## Protein composition of depleted blood plasma from human patients with severe dilated cardiomyopathy who later responded to treatment

Dilated cardiomyopathy is a heart-muscle disease with enlarged, poorly contracting ventricles. These patients had recent-onset disease with a baseline left ventricular ejection fraction of 20% or lower. One year after treatment, their ejection fraction had risen by at least 10 percentage points, which is called left ventricular reverse remodeling. Plasma was collected at diagnosis and depleted of its 14 most abundant proteins before analysis.

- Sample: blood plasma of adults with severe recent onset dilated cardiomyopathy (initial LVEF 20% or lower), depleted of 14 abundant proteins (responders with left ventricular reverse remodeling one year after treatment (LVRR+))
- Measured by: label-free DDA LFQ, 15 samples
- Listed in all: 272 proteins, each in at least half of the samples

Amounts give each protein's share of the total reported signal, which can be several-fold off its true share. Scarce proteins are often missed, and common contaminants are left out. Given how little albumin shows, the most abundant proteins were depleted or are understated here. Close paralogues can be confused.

Gene	Share (ppm)
APOA1	85000
HPX	82000
C3	65000
SERPINA3	51000
TTR	43000
CP	32000
APOA2	30000
ALB	27000
SERPING1	26000
C4A	25000
AHSG	22000
GC	22000
SERPINC1	20000
KNG1	20000
APOH	17000
A1BG	17000
VTN	16000
ITIH2	16000
CFB	16000
ITIH4	15000
F2	14000
APOC3	13000
AMBP	13000
APOB	12000
C4BPA	12000
CFH	12000
CLU	11000
SERPINA1	11000
PLG	10000
ITIH1	8800
APCS	8300
AZGP1	7800
APOC1	7200
AGT	7100
C1QA	7000
APOA4	6900
FN1	6900
C1QB	6300
APOC2	5900
LRG1	5600
AFM	5600
APOD	5500
APOE	5500
C9	5300
SERPIND1	5200
VASN	4900
SERPINF2	4700
SAA4	4700
C4B	4300
C5	4300
C1QC	4200
HRG	4000
CPN2	3900
CFI	3700
RBP4	3700
SERPINA6	3400
GSN	3100
ITIH3	2700
PON1	2500
C1S	2400
C7	2200
C8G	2200
ENO1	2100
SERPINF1	2100
F12	2100
PROS1	2000
C8A	2000
CRP	1800
C4BPB	1700
LUM	1700
CFHR1	1700
KLKB1	1600
C2	1500
PGLYRP2	1500
CLEC3B	1500
C6	1500
C1R	1500
SERPINA7	1400
IGHA1	1400
SERPINA4	1200
IGKC	1100
IGFALS	1000
PPBP	1000
C8B	1000
IGHG1	990
HABP2	960
APOM	910
CPB2	900
ATRN	840
ATP5F1B	820
CA1	820
TF	790
F10	780
HBB/HBD	760
HP	740
CPN1	670
LGALS3BP	660
ECM1	640
SELENOP	630
FBLN1	610
CFHR2	600
BTD	570
FCN3	560
ADIPOQ	540
MBL2	510
SAA1	510
PZP	500
ORM1	490
APOF	470
IGFBP3	470
GPLD1	460
GPX3	460
CFP	450
SERPINA5	440
FGA	440
SACS	430
F9	410
APOC4	390
F13B	390
F13A1	380
ORM2	370
HGFAC	370
APOL1	370
PF4/PF4V1	370
HBA1	370
FGG	360
DEFA3/DEFA1	360
VWF	340
FETUB	330
A2M	330
LCAT	320
SERPINA10	310
SELL	300
LPA	290
C1RL	290
IGF2	280
CNDP1	270
IGLC3/IGLC2/IGLC6/…	270
GGH	270
F11	270
LYZ	260
FGB	250
ACTG1/ACTB	240
MASP1	240
B2M	240
GP1BA	240
BCHE	240
LBP	220
PROC	210
LYVE1	210
MST1	210
CD14	200
F5	200
CFD	190
FCGBP	190
QSOX1	190
THBS1	180
PRG4	180
IGHG3	170
FCN2	160
PRDX2	160
CD5L	150
COMP	150
CA2	150
PTGDS	150
ATP2A3	150
S100A9	150
SHBG	140
CDH5	140
S100A8	140
ITGA6	130
MASP2	130
PCYOX1	130
PROZ	120
TFRC	120
IGHA2	120
IGHM	120
IGKV2-29/IGKV2D-26/IGKV2D-29/…	110
LCP1	110
CFHR4	110
PLTP	110
EFEMP1	100
ANPEP	100
HSD17B4	100
CRISP3	100
TGFBI	99
IGFBP2	98
CFHR5	94
MAN1A1	94
CD44	93
IGHG2	86
BLVRB	85
NCAM1	83
TNXB/TNXA	82
LDHB	78
DBH	75
MCAM	74
PI16	73
PCOLCE	72
APMAP	71
VCAM1	71
COLEC11	70
AOC3	69
COL18A1	68
ICAM2	66
CAT	66
SPP2	61
UBA52/RPS27A/UBB/…	61
OAF	61
PTPRJ	60
HSPA5	54
PLXDC2	54
ICAM1	53
IGHV3-7/IGHV3-21/IGHV3-48/…	53
SOD3	52
COLEC10	49
GAPDH	46
CD163	45
PEPD	43
SLC4A1	41
FCGR3A/FCGR3B	41
XRCC4	41
TNC	41
TIMP1	41
VNN1	38
CTSD	37
ALDOB	37
ADAMTS13	36
IL1RAP	35
CSF1R	35
FTL	35
CDH1	34
CRTAC1	34
LILRA3	33
CTBS	32
DSP	32
MENT	32
PLA2G7	31
MINPP1	31
RARRES2	30
MMP2	30
PROCR	28
ANGPTL3	28
PTPRG	28
LDHA	27
PCSK9	27
DPP4	26
CD93/PCSK1N	25
PON3	24
JCHAIN	23
HSPG2	20
CHL1	19
HSP90B1	18
ALDOA	18
F7	18
IGFBP6	18
SAA2	16
CTSB	15
GSTO1	15
FAH	12
SERPINA11	10
POSTN	8.6
FABP5	6.7
MMP9	6.5
VCL	4.8
ITGA2B	3.8
DDT/DDTL	3.7
YWHAZ	3.3
ACTN1	2.4
MYH9	1
LTF	0.52
FLNA	0.34

The most abundant proteins left after depletion are apolipoproteins, hemopexin, complement components and serpins. Residual albumin still ranks high because removal is incomplete. C-reactive protein and the growth-factor-related proteins IGF2 and IGFBP2 are detected at low levels. Values are each protein's share of the total protein signal in the depleted sample, not plasma concentrations.